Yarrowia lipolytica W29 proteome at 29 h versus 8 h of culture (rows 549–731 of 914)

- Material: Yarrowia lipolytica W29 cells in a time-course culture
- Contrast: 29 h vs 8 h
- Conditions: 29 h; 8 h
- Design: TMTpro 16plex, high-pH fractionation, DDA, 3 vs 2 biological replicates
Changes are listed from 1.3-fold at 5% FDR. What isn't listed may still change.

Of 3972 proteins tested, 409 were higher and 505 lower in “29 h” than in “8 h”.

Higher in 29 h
id	name	factor	consistent_replicates
YALI_ATCC20460_D005620.1	Note:Similar to ARB_01864 Secreted protein ARB_01864 (Arthroderma benhamiae (strain ATCC MYA-4681 / CBS 112371))	1.5x	3/3
YALI_ATCC20460_F001860.1	Note:Similar to Vps33a Vacuolar protein sorting-associated protein 33A (Rattus norvegicus)	1.5x	3/3
YALI_ATCC20460_A005550.1	Note:Similar to ERG5 C-22 sterol desaturase ERG5 (Saccharomyces cerevisiae (strain ATCC 204508 / S288c))	1.5x	3/3
YALI_ATCC20460_C004220.1	Note:Similar to VTC2 Vacuolar transporter chaperone complex subunit 2 (Saccharomyces cerevisiae (strain ATCC 204508 / S288c))	1.5x	3/3
YALI_ATCC20460_C000480.1	Note:Similar to YALI0C01133g Vacuolar membrane protease (Yarrowia lipolytica (strain CLIB 122 / E 150))	1.5x	3/3
YALI_ATCC20460_C005990.1	Note:Protein of unknown function	1.5x	3/3
YKT6	Note:Similar to YKT6 Synaptobrevin homolog YKT6 (Yarrowia lipolytica (strain CLIB 122 / E 150))	1.5x	3/3
YALI_ATCC20460_A005950.1	Note:Similar to GDB1 Glycogen debranching enzyme (Saccharomyces cerevisiae (strain ATCC 204508 / S288c))	1.5x	3/3
YALI_ATCC20460_C007880.1	Note:Similar to NCR1 NPC intracellular sterol transporter 1-related protein 1 (Saccharomyces cerevisiae (strain ATCC 204508 / S288c))	1.5x	3/3
RNY1	Note:Similar to RNY1 Ribonuclease T2-like (Yarrowia lipolytica (strain CLIB 122 / E 150))	1.5x	3/3
YALI_ATCC20460_F003090.1	Note:Similar to TPO1_2 Multidrug transporter TPO1_2 (Candida glabrata (strain ATCC 2001 / BCRC 20586 / JCM 3761 / NBRC 0622 / NRRL Y-65 / CBS 138))	1.5x	3/3
YALI_ATCC20460_E014170.1	Note:Similar to CTT1 Catalase T (Saccharomyces cerevisiae (strain YJM789))	1.5x	3/3
YALI_ATCC20460_E011210.1	Note:Similar to cmkA Calcium/calmodulin-dependent protein kinase cmkA (Emericella nidulans (strain FGSC A4 / ATCC 38163 / CBS 112.46 / NRRL 194 / M139))	1.4x	3/3
YALI_ATCC20460_F001880.1	Note:Similar to GPH1 Glycogen phosphorylase (Saccharomyces cerevisiae (strain ATCC 204508 / S288c))	1.4x	3/3
YALI_ATCC20460_C000720.1	Note:Protein of unknown function	1.4x	3/3
YALI_ATCC20460_F012610.1	Note:Similar to YIL108W Putative zinc metalloproteinase YIL108W (Saccharomyces cerevisiae (strain ATCC 204508 / S288c))	1.4x	3/3
YALI_ATCC20460_F006500.1	Note:Similar to tal1 Transaldolase (Schizosaccharomyces pombe (strain 972 / ATCC 24843))	1.4x	3/3
YALI_ATCC20460_F004850.1	Note:Protein of unknown function	1.4x	3/3
YALI_ATCC20460_B000500.1	Note:Similar to ALDH3A1 Aldehyde dehydrogenase, dimeric NADP-preferring (Canis lupus familiaris)	1.4x	3/3
YALI_ATCC20460_C004190.1	Note:Protein of unknown function	1.4x	3/3
YALI_ATCC20460_E009140.1	Note:Similar to opsB Probable aspartic-type endopeptidase opsB (Aspergillus oryzae (strain ATCC 42149 / RIB 40))	1.4x	3/3
YALI_ATCC20460_E014070.1	Note:Similar to ycjY Uncharacterized protein YcjY (Escherichia coli (strain K12))	1.4x	3/3
YALI_ATCC20460_E013430.1	Note:Similar to SPAC10F6.04 RCC1 repeat-containing protein C10F6.04 (Schizosaccharomyces pombe (strain 972 / ATCC 24843))	1.4x	3/3
YALI_ATCC20460_F013310.1	Note:Similar to BEM2 GTPase-activating protein BEM2/IPL2 (Saccharomyces cerevisiae (strain ATCC 204508 / S288c))	1.4x	3/3
YALI_ATCC20460_E007220.1	Note:Similar to FBP26 Fructose-2,6-bisphosphatase (Saccharomyces cerevisiae (strain ATCC 204508 / S288c))	1.4x	3/3
YALI_ATCC20460_F006130.1	Note:Similar to SYG1 Protein SYG1 (Saccharomyces cerevisiae (strain ATCC 204508 / S288c))	1.4x	3/3
YALI_ATCC20460_D011330.1	Note:Similar to KTR1 Alpha-1,2 mannosyltransferase KTR1 (Saccharomyces cerevisiae (strain ATCC 204508 / S288c))	1.4x	3/3
YALI_ATCC20460_F012330.1	Note:Similar to ish1 Stress response protein ish1 (Schizosaccharomyces pombe (strain 972 / ATCC 24843))	1.4x	3/3
YALI_ATCC20460_F000740.1	Note:Similar to VAC7 Vacuolar segregation protein 7 (Saccharomyces cerevisiae (strain ATCC 204508 / S288c))	1.4x	3/3
YALI_ATCC20460_E012060.1	Note:Protein of unknown function	1.4x	3/3
YALI_ATCC20460_F005890.1		1.4x	3/3
YALI_ATCC20460_C007820.1	Note:Similar to YDL086W Putative carboxymethylenebutenolidase (Saccharomyces cerevisiae (strain ATCC 204508 / S288c))	1.4x	3/3
YALI_ATCC20460_A003780.1	Note:Similar to RIB4 6,7-dimethyl-8-ribityllumazine synthase (Saccharomyces cerevisiae (strain ATCC 204508 / S288c))	1.4x	3/3
YALI_ATCC20460_B000930.1	Note:Similar to YMR196W Uncharacterized protein YMR196W (Saccharomyces cerevisiae (strain ATCC 204508 / S288c))	1.4x	3/3
YALI_ATCC20460_B008150.1	Note:Similar to rgf1 Rho1 guanine nucleotide exchange factor 1 (Schizosaccharomyces pombe (strain 972 / ATCC 24843))	1.4x	3/3
YALI_ATCC20460_C002990.1	Note:Similar to NVJ2 Nucleus-vacuole junction protein 2 (Saccharomyces cerevisiae (strain ATCC 204508 / S288c))	1.4x	3/3
YALI_ATCC20460_E001630.1	Note:Protein of unknown function	1.4x	3/3
YALI_ATCC20460_F001280.1	Note:Protein of unknown function	1.4x	3/3
YALI_ATCC20460_B006290.1	Note:Similar to CDC42 Cell division control protein 42 (Saccharomyces cerevisiae (strain ATCC 204508 / S288c))	1.4x	3/3
YALI_ATCC20460_B001550.1	Note:Similar to Ist1 IST1 homolog (Mus musculus)	1.4x	3/3
YALI_ATCC20460_E007830.1		1.4x	3/3
YALI_ATCC20460_C007110.1	Note:Similar to fsa6 Fusarisetin A cluster transcription factor fsa6 (Fusarium sp. (strain FN080326))	1.4x	3/3
YALI_ATCC20460_F001200.1	Note:Similar to YBR096W Probable thioesterase YBR096W (Saccharomyces cerevisiae (strain ATCC 204508 / S288c))	1.4x	3/3
YALI_ATCC20460_F006080.1	Note:Similar to EIS1 Eisosome protein 1 (Candida glabrata (strain ATCC 2001 / BCRC 20586 / JCM 3761 / NBRC 0622 / NRRL Y-65 / CBS 138))	1.4x	3/3
YALI_ATCC20460_F000950.1	Note:Similar to ERV29 ER-derived vesicles protein ERV29 (Saccharomyces cerevisiae (strain ATCC 204508 / S288c))	1.4x	3/3
YALI_ATCC20460_E004220.1	Note:Similar to YPS3 Aspartic proteinase yapsin-3 (Saccharomyces cerevisiae (strain ATCC 204508 / S288c))	1.4x	3/3
YALI_ATCC20460_D003220.1	Note:Protein of unknown function	1.4x	3/3
YALI_ATCC20460_D003900.1	Note:Similar to fc-sdr Short-chain dehydrogenase/reductase (Phomopsis amygdali)	1.4x	3/3
YALI_ATCC20460_E004900.1	Note:Similar to Arl8a ADP-ribosylation factor-like protein 8A (Mus musculus)	1.4x	3/3
YALI_ATCC20460_F004470.1	Note:Similar to RSN1 Uncharacterized protein RSN1 (Saccharomyces cerevisiae (strain ATCC 204508 / S288c))	1.4x	3/3
YALI_ATCC20460_E008450.1	Note:Similar to urg2 Putative uracil phosphoribosyltransferase urg2 (Schizosaccharomyces pombe (strain 972 / ATCC 24843))	1.4x	3/3
YALI_ATCC20460_E010330.1	Note:Similar to YCF1 Metal resistance protein YCF1 (Saccharomyces cerevisiae (strain ATCC 204508 / S288c))	1.4x	3/3
YALI_ATCC20460_E003650.1	Note:Similar to dad-1 Dolichyl-diphosphooligosaccharide--protein glycosyltransferase subunit dad-1 (Caenorhabditis elegans)	1.4x	3/3
YALI_ATCC20460_E010310.1	Note:Protein of unknown function	1.4x	3/3
YALI_ATCC20460_D004290.1	Note:Protein of unknown function	1.4x	3/3
YALI_ATCC20460_F003640.1	Note:Similar to GAD1 Glutamate decarboxylase (Saccharomyces cerevisiae (strain ATCC 204508 / S288c))	1.4x	3/3
YALI_ATCC20460_E004990.1	Note:Similar to APUM6 Pumilio homolog 6, chloroplastic (Arabidopsis thaliana)	1.4x	3/3
MYO1	Note:Similar to MYO1 Myosin-1 (Yarrowia lipolytica (strain CLIB 122 / E 150))	1.4x	3/3
YALI_ATCC20460_C002740.1	Note:Similar to PHO1 Acid phosphatase PHO1 (Komagataella pastoris)	1.4x	3/3
YALI_ATCC20460_E001670.1	Note:Protein of unknown function	1.4x	3/3
YALI_ATCC20460_F012910.1	Note:Similar to VPH1 V-type proton ATPase subunit a, vacuolar isoform (Saccharomyces cerevisiae (strain ATCC 204508 / S288c))	1.4x	3/3
YALI_ATCC20460_E006970.1		1.4x	3/3
YALI_ATCC20460_F007140.1	Note:Protein of unknown function	1.4x	3/3
YALI_ATCC20460_B001860.1	Note:Similar to ENV7 Serine/threonine-protein kinase ENV7 (Saccharomyces cerevisiae (strain ATCC 204508 / S288c))	1.4x	3/3
YALI_ATCC20460_E002340.1	Note:Similar to VPS10 Vacuolar protein sorting/targeting protein 10 (Paracoccidioides brasiliensis (strain Pb03))	1.4x	3/3
YALI_ATCC20460_E002500.1	Note:Similar to NDB3 External alternative NAD(P)H-ubiquinone oxidoreductase B3, mitochondrial (Arabidopsis thaliana)	1.4x	3/3
YALI_ATCC20460_D009860.1	Note:Similar to kif7 Kinesin-like protein kif7 (Danio rerio)	1.4x	3/3
YALI_ATCC20460_F008670.1	Note:Similar to MCD4 GPI ethanolamine phosphate transferase 1 (Yarrowia lipolytica (strain CLIB 122 / E 150))	1.4x	3/3
YALI_ATCC20460_C004870.1	Note:Similar to NCE102 Non-classical export protein 102 (Candida albicans (strain SC5314 / ATCC MYA-2876))	1.4x	3/3
YALI_ATCC20460_D006500.1	Note:Similar to CLPTM1 Putative lipid scramblase CLPTM1 (Homo sapiens)	1.4x	3/3
YALI_ATCC20460_E005810.1	Note:Similar to VAC8 Vacuolar protein 8 (Yarrowia lipolytica (strain CLIB 122 / E 150))	1.4x	3/3
YALI_ATCC20460_F010370.1	Note:Similar to COX15 Heme A synthase COX15 (Saccharomyces cerevisiae (strain ATCC 204508 / S288c))	1.4x	3/3
YALI_ATCC20460_E009590.1	Note:Similar to DCR2 Phosphatase DCR2 (Saccharomyces cerevisiae (strain ATCC 204508 / S288c))	1.4x	3/3
YALI_ATCC20460_F011350.1	Note:Similar to PEP4 Saccharopepsin (Saccharomyces cerevisiae (strain ATCC 204508 / S288c))	1.4x	3/3
YALI_ATCC20460_C004480.1	Note:Similar to CPT1 Cholinephosphotransferase 1 (Saccharomyces cerevisiae (strain ATCC 204508 / S288c))	1.4x	3/3
YALI_ATCC20460_D006710.1		1.4x	3/3
YALI_ATCC20460_F002440.1	Note:Protein of unknown function	1.4x	3/3
YALI_ATCC20460_F002700.1	Note:Protein of unknown function	1.4x	3/3
YALI_ATCC20460_E005410.1	Note:Protein of unknown function	1.4x	3/3
YALI_ATCC20460_F004560.1	Note:Similar to SPBC2G5.01 UPF0674 endoplasmic reticulum membrane protein C2G5.01 (Schizosaccharomyces pombe (strain 972 / ATCC 24843))	1.4x	3/3
YALI_ATCC20460_A002410.1	Note:Protein of unknown function	1.4x	3/3
YALI_ATCC20460_E009860.1	Note:Similar to SPAC3H5.11 Uncharacterized kinase C3H5.11 (Schizosaccharomyces pombe (strain 972 / ATCC 24843))	1.4x	3/3
YALI_ATCC20460_D000430.1	Note:Similar to rho1 GTP-binding protein rho1 (Schizosaccharomyces pombe (strain 972 / ATCC 24843))	1.4x	3/3
YALI_ATCC20460_E002670.1	Note:Similar to LIP1 Lipase 1 (Yarrowia lipolytica (strain CLIB 122 / E 150))	1.4x	3/3
YALI_ATCC20460_B003160.1	Note:Protein of unknown function	1.4x	3/3
YALI_ATCC20460_E004440.1	Note:Similar to AVT3 Vacuolar amino acid transporter 3 (Saccharomyces cerevisiae (strain ATCC 204508 / S288c))	1.4x	3/3
YALI_ATCC20460_E007810.1	Note:Similar to SLC1 1-acyl-sn-glycerol-3-phosphate acyltransferase (Saccharomyces cerevisiae (strain ATCC 204508 / S288c))	1.4x	3/3
YALI_ATCC20460_D006210.1	Note:Similar to srbA Transcription regulator srbA precursor (Aspergillus fumigatus (strain ATCC MYA-4609 / CBS 101355 / FGSC A1100 / Af293))	1.4x	3/3
YALI_ATCC20460_E005970.1	Note:Similar to SPBC13A2.03 Putative phosphatidate cytidylyltransferase (Schizosaccharomyces pombe (strain 972 / ATCC 24843))	1.4x	3/3
SQS1	Note:Similar to SQS1 Squalene synthase (Yarrowia lipolytica (strain CLIB 122 / E 150))	1.4x	3/3
YALI_ATCC20460_F003560.1	Note:Similar to PRX1 Peroxiredoxin PRX1, mitochondrial (Saccharomyces cerevisiae (strain ATCC 204508 / S288c))	1.4x	3/3

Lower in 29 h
gene_or_accession	protein_name	factor	consistent_replicates
YALI_ATCC20460_E011310.1	Note:Similar to RPL6 Large ribosomal subunit protein eL6 (Candida albicans (strain SC5314 / ATCC MYA-2876))	1.5x	3/3
YALI_ATCC20460_E004100.1	Note:Similar to STB2 Protein STB2 (Saccharomyces cerevisiae (strain ATCC 204508 / S288c))	1.5x	3/3
YALI_ATCC20460_D003470.1	Note:Similar to rsm7 Small ribosomal subunit protein uS7m (Schizosaccharomyces pombe (strain 972 / ATCC 24843))	1.5x	3/3
YALI_ATCC20460_F013200.1	Note:Similar to cdc22 Ribonucleoside-diphosphate reductase large chain (Schizosaccharomyces pombe (strain 972 / ATCC 24843))	1.5x	3/3
YALI_ATCC20460_E008710.1	Note:Similar to RPL26B Large ribosomal subunit protein uL24B (Saccharomyces cerevisiae (strain ATCC 204508 / S288c))	1.5x	3/3
YALI_ATCC20460_F002530.1	Note:Similar to CYS3 Cystathionine gamma-lyase (Saccharomyces cerevisiae (strain ATCC 204508 / S288c))	1.5x	3/3
YALI_ATCC20460_E001180.1	Note:Similar to Y14 RNA-binding protein Y14 (Arabidopsis thaliana)	1.5x	3/3
YALI_ATCC20460_B007400.1	Note:Protein of unknown function	1.5x	3/3
RPL17	Note:Similar to RPL17 Large ribosomal subunit protein uL22 (Yarrowia lipolytica (strain CLIB 122 / E 150))	1.5x	3/3
YALI_ATCC20460_A000970.1	Note:Similar to menG Demethylmenaquinone methyltransferase (Paenarthrobacter aurescens (strain TC1))	1.5x	3/3
PAT1	Note:Similar to PAT1 Acetyl-CoA acetyltransferase (Yarrowia lipolytica (strain CLIB 122 / E 150))	1.5x	3/3
YALI_ATCC20460_E012980.1	Note:Similar to SUI3 Eukaryotic translation initiation factor 2 subunit beta (Saccharomyces cerevisiae (strain ATCC 204508 / S288c))	1.5x	3/3
HTB1	Note:Similar to HTB1 Histone H2B (Yarrowia lipolytica (strain CLIB 122 / E 150))	1.5x	3/3
YALI_ATCC20460_C000750.1	Note:Similar to Aldh6a1 Methylmalonate-semialdehyde/malonate-semialdehyde dehydrogenase [acylating], mitochondrial (Rattus norvegicus)	1.5x	3/3
YALI_ATCC20460_F013040.1	Note:Similar to RPL33B Large ribosomal subunit protein eL33B (Saccharomyces cerevisiae (strain ATCC 204508 / S288c))	1.5x	3/3
BFR2	Note:Similar to BFR2 Protein BFR2 (Yarrowia lipolytica (strain CLIB 122 / E 150))	1.5x	3/3
YALI_ATCC20460_D000720.1	Note:Protein of unknown function	1.5x	3/3
IPK1	Note:Similar to IPK1 Inositol-pentakisphosphate 2-kinase (Yarrowia lipolytica (strain CLIB 122 / E 150))	1.5x	3/3
YALI_ATCC20460_E012870.1	Note:Protein of unknown function	1.5x	3/3
YALI_ATCC20460_E011730.1	Note:Protein of unknown function	1.5x	3/3
YALI_ATCC20460_F002390.1	Note:Similar to RPS9B Small ribosomal subunit protein uS4 (Candida albicans (strain SC5314 / ATCC MYA-2876))	1.5x	3/3
YALI_ATCC20460_A003080.1	Note:Similar to RPL35 Large ribosomal subunit protein uL29 (Candida albicans (strain SC5314 / ATCC MYA-2876))	1.5x	3/3
YALI_ATCC20460_F001150.1	Note:Similar to SES1 Serine--tRNA ligase, cytoplasmic (Candida albicans (strain SC5314 / ATCC MYA-2876))	1.5x	3/3
YALI_ATCC20460_F010590.1	Note:Similar to YKL069W Free methionine-R-sulfoxide reductase (Saccharomyces cerevisiae (strain ATCC 204508 / S288c))	1.5x	3/3
YALI_ATCC20460_B004860.1	Note:Similar to ucp7 UBA domain-containing protein 7 (Schizosaccharomyces pombe (strain 972 / ATCC 24843))	1.5x	3/3
YALI_ATCC20460_E012570.1	Note:Similar to RPL32 Large ribosomal subunit protein eL32 (Saccharomyces cerevisiae (strain ATCC 204508 / S288c))	1.5x	3/3
YALI_ATCC20460_F007310.1	Note:Similar to mrpl12 Large ribosomal subunit protein bL12m (Neurospora crassa (strain ATCC 24698 / 74-OR23-1A / CBS 708.71 / DSM 1257 / FGSC 987))	1.5x	3/3
OLA1	Note:Similar to OLA1 Obg-like ATPase 1 (Saccharomyces cerevisiae (strain ATCC 204508 / S288c))	1.5x	3/3
YALI_ATCC20460_F007850.1	Note:Similar to suc1 Cyclin-dependent kinases regulatory subunit (Schizosaccharomyces pombe (strain 972 / ATCC 24843))	1.5x	3/3
YAF9	Note:Similar to YAF9 Protein AF-9 homolog (Yarrowia lipolytica (strain CLIB 122 / E 150))	1.5x	3/3
YALI_ATCC20460_B004420.1	Note:Similar to spp1 DNA primase small subunit (Schizosaccharomyces pombe (strain 972 / ATCC 24843))	1.5x	3/3
YALI_ATCC20460_D004600.1	Note:Similar to MET5 Sulfite reductase	1.5x	3/3
YALI_ATCC20460_B005270.1	Note:Similar to UTP21 U3 small nucleolar RNA-associated protein 21 (Saccharomyces cerevisiae (strain ATCC 204508 / S288c))	1.5x	3/3
YALI_ATCC20460_D008920.1	Note:Protein of unknown function	1.5x	3/3
YALI_ATCC20460_B000890.1	Note:Similar to YAH1 Adrenodoxin homolog, mitochondrial (Saccharomyces cerevisiae (strain ATCC 204508 / S288c))	1.5x	3/3
YALI_ATCC20460_A001750.1	Note:Similar to ABZ1 Aminodeoxychorismate synthase (Saccharomyces cerevisiae (strain ATCC 204508 / S288c))	1.5x	3/3
YALI_ATCC20460_D000930.1	Note:Similar to UGDH UDP-glucose 6-dehydrogenase (Homo sapiens)	1.5x	3/3
YALI_ATCC20460_F008930.1	Note:Similar to TIF11 Eukaryotic translation initiation factor 1A (Saccharomyces cerevisiae (strain ATCC 204508 / S288c))	1.5x	3/3
YALI_ATCC20460_E013140.1	Note:Similar to UTP13 U3 small nucleolar RNA-associated protein 13 (Saccharomyces cerevisiae (strain ATCC 204508 / S288c))	1.5x	3/3
YALI_ATCC20460_D010100.1		1.5x	3/3
GET3	Note:Similar to GET3 ATPase GET3 (Yarrowia lipolytica (strain CLIB 122 / E 150))	1.5x	3/3
YALI_ATCC20460_E002990.1	Note:Similar to NCL1 Multisite-specific tRNA:(cytosine-C(5))-methyltransferase (Saccharomyces cerevisiae (strain ATCC 204508 / S288c))	1.5x	3/3
YALI_ATCC20460_C003120.1	Note:Similar to MRPS17 Small ribosomal subunit protein uS17m (Saccharomyces cerevisiae (strain ATCC 204508 / S288c))	1.5x	3/3
YALI_ATCC20460_E013190.1	Note:Similar to MRPL35 Large ribosomal subunit protein mL38 (Saccharomyces cerevisiae (strain ATCC 204508 / S288c))	1.5x	3/3
YALI_ATCC20460_F010150.1	Note:Similar to RPL20B Large ribosomal subunit protein eL20 (Candida albicans (strain SC5314 / ATCC MYA-2876))	1.5x	3/3
YALI_ATCC20460_D009290.1	Note:Similar to ARB1 ABC transporter ATP-binding protein ARB1 (Saccharomyces cerevisiae (strain ATCC 204508 / S288c))	1.5x	3/3
YALI_ATCC20460_F002760.1	Note:Similar to DUG2 Probable di- and tripeptidase DUG2 (Saccharomyces cerevisiae (strain ATCC 204508 / S288c))	1.5x	3/3
YALI_ATCC20460_F009650.1	Note:Similar to ZPR1 Zinc finger chaperone ZPR1 (Saccharomyces cerevisiae (strain ATCC 204508 / S288c))	1.5x	3/3
YALI_ATCC20460_B005720.1	Note:Similar to sam1 S-adenosylmethionine synthase (Schizosaccharomyces pombe (strain 972 / ATCC 24843))	1.5x	3/3
YALI_ATCC20460_E011840.1	Note:Similar to RPL9B Large ribosomal subunit protein uL6 (Candida albicans (strain SC5314 / ATCC MYA-2876))	1.5x	3/3
YALI_ATCC20460_D009960.1	Note:Similar to tif451 Eukaryotic translation initiation factor 4E-1 (Schizosaccharomyces pombe (strain 972 / ATCC 24843))	1.5x	3/3
YALI_ATCC20460_C001730.1	Note:Similar to otaA Ornithine aminotransferase (Emericella nidulans (strain FGSC A4 / ATCC 38163 / CBS 112.46 / NRRL 194 / M139))	1.5x	3/3
YALI_ATCC20460_F001790.1	Note:Similar to SPAC458.02c Uncharacterized protein C458.02c (Schizosaccharomyces pombe (strain 972 / ATCC 24843))	1.5x	3/3
YALI_ATCC20460_D005280.1	Note:Similar to EIF2D Eukaryotic translation initiation factor 2D (Oryctolagus cuniculus)	1.5x	3/3
YALI_ATCC20460_B005080.1	Note:Similar to RBG2 Ribosome-interacting GTPase 2 (Saccharomyces cerevisiae (strain ATCC 204508 / S288c))	1.5x	3/3
YALI_ATCC20460_F004350.1	Note:Similar to MRPL9 Large ribosomal subunit protein uL3m (Saccharomyces cerevisiae (strain ATCC 204508 / S288c))	1.5x	3/3
YALI_ATCC20460_A002710.1	Note:Similar to SPBC1773.03c Uncharacterized aminotransferase C1771.03c (Schizosaccharomyces pombe (strain 972 / ATCC 24843))	1.5x	3/3
YALI_ATCC20460_C001940.1	Note:Similar to RPL34B Large ribosomal subunit protein eL34 (Candida albicans (strain SC5314 / ATCC MYA-2876))	1.5x	3/3
PEX6	Note:Similar to PEX6 Peroxisomal ATPase PEX6 (Yarrowia lipolytica (strain CLIB 122 / E 150))	1.5x	3/3
YALI_ATCC20460_B002840.1	Note:Similar to LEU4 2-isopropylmalate synthase (Saccharomyces cerevisiae (strain ATCC 204508 / S288c))	1.5x	3/3
YALI_ATCC20460_C002750.1	Note:Similar to ARO4 Phospho-2-dehydro-3-deoxyheptonate aldolase, tyrosine-inhibited (Saccharomyces cerevisiae (strain ATCC 204508 / S288c))	1.5x	3/3
YALI_ATCC20460_F000260.1	Note:Protein of unknown function	1.5x	3/3
YALI_ATCC20460_E013660.1	Note:Similar to SPE3 Spermidine synthase SPE3 (Saccharomyces cerevisiae (strain ATCC 204508 / S288c))	1.5x	3/3
YALI_ATCC20460_A000220.1	Note:Similar to zuo1 Zuotin (Schizosaccharomyces pombe (strain 972 / ATCC 24843))	1.5x	3/3
YALI_ATCC20460_B009170.1	Note:Similar to HMGCL Hydroxymethylglutaryl-CoA lyase, mitochondrial (Bos taurus)	1.5x	3/3
PEX19	Note:Similar to prx-19 Putative peroxisomal biogenesis factor 19 (Caenorhabditis elegans)	1.5x	3/3
YALI_ATCC20460_D009820.1	Note:Similar to TOP2 DNA topoisomerase 2 (Meyerozyma guilliermondii (strain ATCC 6260 / CBS 566 / DSM 6381 / JCM 1539 / NBRC 10279 / NRRL Y-324))	1.5x	3/3
YALI_ATCC20460_D000200.1	Note:Protein of unknown function	1.5x	3/3
YALI_ATCC20460_F005450.1	Note:Similar to MRP4 Small ribosomal subunit protein uS2m (Saccharomyces cerevisiae (strain ATCC 204508 / S288c))	1.5x	3/3
YALI_ATCC20460_D006940.1	Note:Similar to RPT6 26S proteasome regulatory subunit 8 homolog (Saccharomyces cerevisiae (strain ATCC 204508 / S288c))	1.5x	3/3
YALI_ATCC20460_D006410.1	Note:Similar to SPBC215.06c UPF0743 protein C215.06c (Schizosaccharomyces pombe (strain 972 / ATCC 24843))	1.5x	3/3
YALI_ATCC20460_E001540.1	Note:Similar to ARC1 tRNA-aminoacylation cofactor ARC1 (Saccharomyces cerevisiae (strain ATCC 204508 / S288c))	1.5x	3/3
POX3	Note:Similar to POX3 Acyl-coenzyme A oxidase 3 (Yarrowia lipolytica (strain CLIB 122 / E 150))	1.5x	3/3
YALI_ATCC20460_D003880.1	Note:Similar to ACO1 Aconitate hydratase, mitochondrial (Saccharomyces cerevisiae (strain ATCC 204508 / S288c))	1.5x	3/3
YALI_ATCC20460_E003960.1	Note:Similar to URA2 Multifunctional protein URA2 (Saccharomyces cerevisiae (strain ATCC 204508 / S288c))	1.4x	3/3
YALI_ATCC20460_A001010.1	Note:Similar to MRPL27 Large ribosomal subunit protein mL41 (Saccharomyces cerevisiae (strain ATCC 204508 / S288c))	1.4x	3/3
YALI_ATCC20460_B004830.1	Note:Similar to MGA2 Protein MGA2 (Saccharomyces cerevisiae (strain ATCC 204508 / S288c))	1.4x	3/3
YALI_ATCC20460_D010370.1	Note:Similar to morA 4-methyl-2-oxopentanoate reductase A (Aspergillus oryzae (strain ATCC 42149 / RIB 40))	1.4x	3/3
YALI_ATCC20460_D000730.1	Note:Similar to MRPS5 Small ribosomal subunit protein uS5m (Saccharomyces cerevisiae (strain ATCC 204508 / S288c))	1.4x	3/3
YALI_ATCC20460_E010590.1	Note:Similar to FBA1 Fructose-bisphosphate aldolase 1 (Paracoccidioides lutzii (strain ATCC MYA-826 / Pb01))	1.4x	3/3
ADE1	Note:Similar to ADE1 Bifunctional purine biosynthetic protein ADE1 (Yarrowia lipolytica (strain CLIB 122 / E 150))	1.4x	3/3
YALI_ATCC20460_B007160.1	Note:Similar to mrpl8 Large ribosomal subunit protein bL17m (Schizosaccharomyces pombe (strain 972 / ATCC 24843))	1.4x	3/3
YALI_ATCC20460_D005300.1	Note:Similar to MRPL1 Large ribosomal subunit protein uL1m (Saccharomyces cerevisiae (strain ATCC 204508 / S288c))	1.4x	3/3
HTA1	Note:Similar to HTA1 Histone H2A (Yarrowia lipolytica (strain CLIB 122 / E 150))	1.4x	3/3
YALI_ATCC20460_F004660.1	Note:Similar to RPS13 Small ribosomal subunit protein uS15 (Candida albicans (strain SC5314 / ATCC MYA-2876))	1.4x	3/3
MPG1	Note:Similar to MPG1 Mannose-1-phosphate guanyltransferase (Yarrowia lipolytica (strain CLIB 122 / E 150))	1.4x	3/3
YALI_ATCC20460_C005070.1	Note:Similar to SPAC977.14c Putative aryl-alcohol dehydrogenase C977.14c (Schizosaccharomyces pombe (strain 972 / ATCC 24843))	1.4x	3/3
YALI_ATCC20460_E006700.1	Note:Similar to UTP5 U3 small nucleolar RNA-associated protein 5 (Saccharomyces cerevisiae (strain ATCC 204508 / S288c))	1.4x	3/3
YALI_ATCC20460_E005460.1	Note:Similar to HTS1 Histidine--tRNA ligase, mitochondrial (Saccharomyces cerevisiae (strain ATCC 204508 / S288c))	1.4x	3/3
YALI_ATCC20460_F011520.1	Note:Similar to LUC7 Protein LUC7 (Saccharomyces cerevisiae (strain ATCC 204508 / S288c))	1.4x	3/3
YALI_ATCC20460_F001230.1	Note:Similar to HSP60 Heat shock protein 60, mitochondrial (Candida albicans (strain SC5314 / ATCC MYA-2876))	1.4x	3/3
YALI_ATCC20460_E010930.1	Note:Similar to YALI0E26851g Eukaryotic translation initiation factor 3 subunit F (Yarrowia lipolytica (strain CLIB 122 / E 150))	1.4x	3/3